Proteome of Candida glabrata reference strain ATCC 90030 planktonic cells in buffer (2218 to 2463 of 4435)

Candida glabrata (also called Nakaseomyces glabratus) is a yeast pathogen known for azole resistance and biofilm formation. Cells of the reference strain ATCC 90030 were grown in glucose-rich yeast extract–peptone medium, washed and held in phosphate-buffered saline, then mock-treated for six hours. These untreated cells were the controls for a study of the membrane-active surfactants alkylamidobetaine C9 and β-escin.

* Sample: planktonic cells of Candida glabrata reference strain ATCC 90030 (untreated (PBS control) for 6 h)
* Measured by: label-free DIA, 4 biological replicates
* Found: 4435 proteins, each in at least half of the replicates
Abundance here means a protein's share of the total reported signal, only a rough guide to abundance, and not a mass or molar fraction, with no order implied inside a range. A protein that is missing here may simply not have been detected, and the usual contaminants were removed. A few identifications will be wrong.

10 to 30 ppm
gene name	description
AEP1	ATPase expression protein 1, mitochondrial
AKR1	Palmitoyltransferase AKR1
ATG18	Autophagy-related protein 18
ATG33	Autophagy-related protein 33
ATP10	Mitochondrial ATPase complex subunit ATP10
BPL1	BPL/LPL catalytic domain-containing protein
CAGL0A00473g	PUM-HD domain-containing protein
CAGL0A01914g	Transcription-associated protein 1
CAGL0A01980g	Translation initiation factor IF-2, mitochondrial
CAGL0A02574g	Anthranilate phosphoribosyltransferase
CAGL0A02838g	FHA domain-containing protein
CAGL0A03993g	Proteasome chaperone 1
CAGL0B00924g	Nuclear fusion protein BIK1
CAGL0B01639g	Reduced growth phenotype protein 1
CAGL0B01793g	Large ribosomal subunit protein bL34m
CAGL0B01881g	tRNA (guanine(26)-N(2))-dimethyltransferase
CAGL0B02365g	RRM domain-containing protein
CAGL0B03597g	Phosphoacetylglucosamine mutase
CAGL0B03707g	DNA-directed DNA polymerase
CAGL0B04147g	non-specific serine/threonine protein kinase
CAGL0B04587g	Transcription factor tau 55 kDa subunit
CAGL0B04785g	SGF29 C-terminal domain-containing protein
CAGL0C00385g	ISWI one complex protein 2
CAGL0C02959g	V-type proton ATPase subunit a
CAGL0C02981g	O-acyltransferase
CAGL0C03740g	Transcriptional regulator MIT1
CAGL0C04367g	Thiamine-binding protein domain-containing protein
CAGL0C05049g	PH domain-containing protein
CAGL0D01914g	t-SNARE coiled-coil homology domain-containing protein
CAGL0D02002g	[RNA-polymerase]-subunit kinase
CAGL0D03696g	MoaB/Mog domain-containing protein
CAGL0D04378g	Kinase
CAGL0D06182g	RRM domain-containing protein
CAGL0E01001g	Protein transport protein SEC1
CAGL0E01903g	tRNA:m(4)X modification enzyme TRM13
CAGL0E02299g	RING-type E3 ubiquitin transferase
CAGL0E03355g	Bile pigment transporter 1
CAGL0E05654g	GP-PDE domain-containing protein
CAGL0E05676g	S-adenosyl-L-methionine-dependent tRNA 4-demethylwyosine synthase
CAGL0F00737g	LDB19 N-terminal domain-containing protein
CAGL0F01903g	Ino eighty subunit 3
CAGL0F02541g	Small-subunit processome Utp12 domain-containing protein
CAGL0F03223g	Serine/threonine-protein phosphatase
CAGL0F03971g	Uncharacterized protein
CAGL0F06215g	PWWP domain-containing protein
CAGL0F06765g	Inner membrane assembly complex subunit 22
CAGL0F07447g	Uncharacterized protein
CAGL0F07513g	Uncharacterized protein
CAGL0F07975g	Uncharacterized protein
CAGL0F08591g	Uncharacterized protein
CAGL0G00374g	Exonuclease domain-containing protein
CAGL0G00418g	Transcription initiation factor TFIID subunit 1
CAGL0G00550g	Proline-rich protein HUA1
CAGL0G00968g	WH2 domain-containing protein
CAGL0G01386g	PH domain-containing protein
CAGL0G02167g	ribonuclease Z
CAGL0G02695g	ATP synthase assembly factor FMC1, mitochondrial
CAGL0G02827g	PH domain-containing protein
CAGL0G03003g	U3 small nucleolar RNA-associated protein 22
CAGL0G03157g	CDP-diacylglycerol--inositol 3-phosphatidyltransferase
CAGL0G03267g	Enoyl reductase (ER) domain-containing protein
CAGL0G04829g	Protein PSP2
CAGL0G05786g	Secretory component protein SHR3
CAGL0G06248g	Protein MAK16
CAGL0G08382g	RNA end formation protein 2
CAGL0G08866g	Uncharacterized protein
CAGL0G08954g	PH-response regulator protein palI/RIM9
CAGL0G09735g	Proline-rich protein LAS17
CAGL0G09845g	Uncharacterized protein
CAGL0H00264g	NAP1-binding protein
CAGL0H01331g	HDA1 complex subunit 2
CAGL0H01595g	RNA polymerase II-associated protein RBA50
CAGL0H01837g	non-specific serine/threonine protein kinase
CAGL0H02189g	Protein TMA23
CAGL0H02365g	Uncharacterized protein
CAGL0H03553g	non-specific serine/threonine protein kinase
CAGL0H04543g	MSP domain-containing protein
CAGL0H05005g	CRAL-TRIO domain-containing protein
CAGL0H05599g	Alkaline ceramidase YDC1
CAGL0H06193g	DNA helicase
CAGL0H06259g	non-specific serine/threonine protein kinase
CAGL0H07623g	Reduced meiotic recombination protein 1
CAGL0H07821g	Importin N-terminal domain-containing protein
CAGL0H07953g	ER membrane protein complex subunit 4
CAGL0H08305g	Broad-range acid phosphatase DET1
CAGL0H08415g	DNA-directed RNA polymerase subunit
CAGL0H08481g	Transcriptional regulatory protein RXT2 N-terminal domain-containing protein
CAGL0H08503g	Survival protein SurE-like phosphatase/nucleotidase domain-containing protein
CAGL0H08602g	Phenylalanine--tRNA ligase, mitochondrial
CAGL0H09438g	Protein BIM1
CAGL0H10098g	PRP1 splicing factor N-terminal domain-containing protein
CAGL0H10208g	Protein kinase domain-containing protein
CAGL0I00484g	glucan 1,3-beta-glucosidase
CAGL0I00616g	Translocation protein SEC72
CAGL0I01386g	NAD(+) kinase
CAGL0I02904g	Transcription factor TFIIIC triple barrel domain-containing protein
CAGL0I04466g	SH3 domain-containing protein
CAGL0I04488g	Importin subunit beta-2
CAGL0I04598g	Mitochondrial chaperone TCM62
CAGL0I04972g	Ino eighty subunit 5
CAGL0I05302g	SCD domain-containing protein
CAGL0I05786g	Phospholipid:diacylglycerol acyltransferase
CAGL0I06072g	Vacuolar protein sorting-associated protein 35
CAGL0I06534g	Membrane insertase YidC/Oxa/ALB C-terminal domain-containing protein
CAGL0I06556g	Protein PET122, mitochondrial
CAGL0I07249g	Rho-GAP domain-containing protein
CAGL0I07271g	Vacuolar protein sorting-associated protein 17
CAGL0I08041g	Sm domain-containing protein
CAGL0I08239g	PCI domain-containing protein
CAGL0I09812g	CTP-dependent diacylglycerol kinase 1
CAGL0I10626g	STAS domain-containing protein
CAGL0I10670g	CCAAT-binding factor domain-containing protein
CAGL0J00319g	Inositol-1-monophosphatase
CAGL0J01265g	U3 small nucleolar RNA-associated protein 15 C-terminal domain-containing protein
CAGL0J01870g	Calcium-transporting ATPase
CAGL0J03168g	Uncharacterized protein
CAGL0J05214g	Nucleoporin NUP82
CAGL0J06490g	CUE domain-containing protein
CAGL0J06512g	CAF1B/HIR1 beta-propeller domain-containing protein
CAGL0J07480g	Protein BNI4
CAGL0J08074g	SEC14 homolog 3
CAGL0J09306g	Vacuolar calcium ion transporter
CAGL0J10230g	Lysine--tRNA ligase
CAGL0J11000g	Smr domain-containing protein
CAGL0J11066g	Nucleolar complex-associated protein 3
CAGL0J11110g	MIOREX complex component 12
CAGL0J11308g	non-specific serine/threonine protein kinase
CAGL0J11330g	Large ribosomal subunit protein uL11m
CAGL0K01485g	Pseudouridine synthase
CAGL0K02035g	Magnesium-dependent phosphatase
CAGL0K03971g	AAA+ ATPase domain-containing protein
CAGL0K04147g	Protein ORM1
CAGL0K05247g	Arrestin C-terminal-like domain-containing protein
CAGL0K05995g	sphingosine kinase
CAGL0K06303g	HECT-type E3 ubiquitin transferase
CAGL0K06721g	Uncharacterized protein
CAGL0K08030g	SMP-LTD domain-containing protein
CAGL0K10252g	Ubiquitin carboxyl-terminal hydrolase 2
CAGL0K10582g	WHIM1 domain-containing protein
CAGL0K10604g	Protein kinase domain-containing protein
CAGL0K10934g	Rab-GAP TBC domain-containing protein
CAGL0K11341g	Cytochrome c oxidase assembly protein COX20, mitochondrial
CAGL0K11770g	DNA-binding protein REB1
CAGL0K12760g	VASt domain-containing protein
CAGL0L02123g	SWI/SNF chromatin-remodeling complex subunit SNF5
CAGL0L02277g	Poly(A) polymerase
CAGL0L02541g	Uncharacterized protein
CAGL0L02805g	Nicotinate phosphoribosyltransferase
CAGL0L03069g	TRIP4/RQT4 C2HC5-type zinc finger domain-containing protein
CAGL0L03586g	SIT4-associating protein SAP190
CAGL0L05302g	Flavoprotein domain-containing protein
CAGL0L05632g	mitogen-activated protein kinase kinase
CAGL0L06226g	K Homology domain-containing protein
CAGL0L07062g	RRM Nup35-type domain-containing protein
CAGL0L07546g	Amino acid permease/ SLC12A domain-containing protein
CAGL0L08206g	Ribosomal RNA-processing protein 43
CAGL0L10692g	DNA repair protein RAD14
CAGL0L10868g	Sidoreflexin
CAGL0L11660g	DNA-directed RNA polymerase subunit
CAGL0L12606g	isoleucine--tRNA ligase
CAGL0L12848g	Striatin N-terminal domain-containing protein
CAGL0L13178g	Protein FMP25, mitochondrial
CAGL0L13222g	Protein SIC1
CAGL0M00242g	Nudix hydrolase domain-containing protein
CAGL0M00528g	alpha-1,2-Mannosidase
CAGL0M01232g	Ribosome quality control complex subunit 1
CAGL0M01408g	Nuclear condensin complex subunit 3 C-terminal domain-containing protein
CAGL0M01430g	Uncharacterized protein
CAGL0M01606g	Ubiquitin-activating enzyme E1-like
CAGL0M01914g	Uncharacterized protein
CAGL0M02409g	Ribosome biogenesis protein NOP53
CAGL0M02959g	RNA polymerase II subunit A C-terminal domain phosphatase
CAGL0M05027g	Uncharacterized protein
CAGL0M05049g	Mannan endo-1,6-alpha-mannosidase
CAGL0M06589g	Phosphoribulokinase/uridine kinase domain-containing protein
CAGL0M07029g	mRNA decay factor PAT1 domain-containing protein
CAGL0M07425g	Type 2A phosphatase-associated protein 42
CAGL0M07678g	Bud22 domain-containing protein
CAGL0M07854g	U6 snRNA-associated Sm-like protein LSm8
CAGL0M09130g	F-box domain-containing protein
CAGL0M09449g	Arrestin C-terminal-like domain-containing protein
CAGL0M09955g	C2H2-type domain-containing protein
CAGL0M10681g	M-phase phosphoprotein 6
CAGL0M10747g	COBW domain-containing protein 1
CAGL0M10769g	Mannosyltransferase
CAGL0M11396g	non-specific serine/threonine protein kinase
CAGL0M11924g	Kinetochore-associated protein MTW1
CAGL0M11946g	Endoplasmic reticulum-Golgi intermediate compartment protein
CAGL0M13497g	Aminodeoxychorismate lyase
CAGL0M14047g	alcohol dehydrogenase (NADP(+))
CDC21	thymidylate synthase
CFD1	Cytosolic Fe-S cluster assembly factor CFD1
CFT1	Protein CFT1
CHD1	Chromo domain-containing protein 1
CHS3	chitin synthase
CPD1	2',3'-cyclic-nucleotide 3'-phosphodiesterase
CUE1	Coupling of ubiquitin conjugation to ER degradation protein 1
CWC21	Pre-mRNA-splicing factor CWC21
CWC24	Pre-mRNA-splicing factor CWC24
CWC25	Pre-mRNA-splicing factor CWC25
DOA4	Ubiquitin carboxyl-terminal hydrolase 4
DPB3	DNA polymerase epsilon subunit C
DRS1	ATP-dependent RNA helicase DRS1
DYN2	Dynein light chain 1, cytoplasmic
EFR3	Protein EFR3
EGT2	Protein EGT2
ENA1	P-type Na(+) transporter
ERG1	Squalene monooxygenase
ERG8	Phosphomevalonate kinase
FMN1	Riboflavin kinase
FMP46	Putative redox protein FMP46, mitochondrial
GET1	Golgi to ER traffic protein 1
HAP2	Transcriptional activator HAP2
IPI3	Pre-rRNA-processing protein IPI3
KEX2	P/Homo B domain-containing protein
MED7	Mediator of RNA polymerase II transcription subunit 7
MEF2	Ribosome-releasing factor 2, mitochondrial
MGM101	Mitochondrial genome maintenance protein MGM101
MID1	Stretch-activated cation channel MID1
OPI3	Phosphatidyl-N-methylethanolamine N-methyltransferase
PET112	Glutamyl-tRNA(Gln) amidotransferase subunit B, mitochondrial
PEX21B	PEX18/PEX21 C-terminal domain-containing protein
PHO4	BHLH domain-containing protein
POM152	Nucleoporin POM152
ROT1	Protein ROT1
RRP3	ATP-dependent rRNA helicase RRP3
SDH4	Succinate dehydrogenase [ubiquinone] cytochrome b small subunit
SEC62	Translocation protein SEC62
SIT1	Siderophore iron transporter ARN1
SMD2	Small nuclear ribonucleoprotein Sm D2
SNX3	Sorting nexin-3
SPT20	Spt20-like SEP domain-containing protein
SRO7	Lethal giant larvae (Lgl)-like C-terminal domain-containing protein
SRP40	Srp40 C-terminal domain-containing protein
STE50	Protein STE50
STV1	V-type proton ATPase subunit a
SWC5	SWR1-complex protein 5
THI4	Thiamine thiazole synthase
TRM5	tRNA (guanine(37)-N1)-methyltransferase
TSR3	18S rRNA aminocarboxypropyltransferase
UBA4	Adenylyltransferase and sulfurtransferase UBA4
YAE1	Protein YAE1
YAP3	BZIP domain-containing protein
YBT1	Pleiotropic ABC efflux transporter of multiple drugs YBT1
YPS10	Peptidase A1 domain-containing protein
ZRG8	Zinc-regulated protein 8